## Pro-glucagon (Gcg), Mus musculus

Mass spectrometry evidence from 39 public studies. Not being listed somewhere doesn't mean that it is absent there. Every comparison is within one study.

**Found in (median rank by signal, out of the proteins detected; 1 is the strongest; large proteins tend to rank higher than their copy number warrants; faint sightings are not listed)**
• pancreatic islets: #6 of 4100 (8 studies, middle half 2 to 9)
• large intestine: #590 of 7300 (1 study)
• colon absorptive progenitor cells: #400 of 1600 (1 study)
• MIN6 cells: #1000 of 8300 (1 study)
• pancreas: #950 of 4800 (4 studies, 6 to 1100)
• colon enterocytes: #550 of 1500 (1 study)
• colon: #1400 of 8200 (4 studies, 910 to 3600)
• pancreatic epithelial cells: #1400 of 5400 (1 study)
• colon epithelium (Mus musculus with Citrobacter rodentium): #1700 of 6300 (1 study)
• intestinal crypts: #1500 of 4100 (1 study)
• cecum: #1600 of 4200 (1 study)
• intestine: #2300 of 7800 (2 studies, 1800 to 2800)
• ileum: #1100 of 1600 (1 study)
• colon epithelial cells: #2300 of 6800 (3 studies, 900 to 2500)
• small intestine: #2500 of 5200 (1 study)
• intestinal epithelial cells: #3100 of 7300 (1 study)
• proximal colon: #3100 of 5900 (1 study)
• distal colon: #3400 of 6000 (1 study)
• jejunum: #4200 of 6700 (2 studies, 1800 to 6700)

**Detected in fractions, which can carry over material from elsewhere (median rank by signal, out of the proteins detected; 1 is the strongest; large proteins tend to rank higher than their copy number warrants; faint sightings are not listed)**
• pancreas, peptide fraction (molecular weight cut-off filtrate): #3 of 510 (1 study)
• pancreatic islets, crinosomes: #1 of 40 (1 study)
• pancreatic islets, culture medium: #2 of 110 (1 study)
• pancreatic islets, dense core granules: #3 of 24 (1 study)
• pancreas, soluble fraction: #96 of 4000 (1 study)

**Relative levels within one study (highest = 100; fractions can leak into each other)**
• large intestine 100, small intestine 18, stomach 4

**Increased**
• wild-type Citrobacter rodentium infection vs uninfected, in intestinal epithelial cells isolated from the colon of mice: 1.6-fold (n=2)

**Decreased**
• C. rodentium-attached vs non-attached cells, wild-type infection at 6 dpi, in EpCAM+ colonic epithelial cells sorted from distal colon of C57BL/6 mice: 2.1-fold (n=3)
• EVs from cytokine-treated cells vs EVs from untreated cells, in small extracellular vesicles secreted by mouse MIN6 beta cells: quantified only in control EVs (n=3)
• dietary restriction vs ad libitum feeding, in small intestinal crypts of young mice: 2.2-fold (n=4)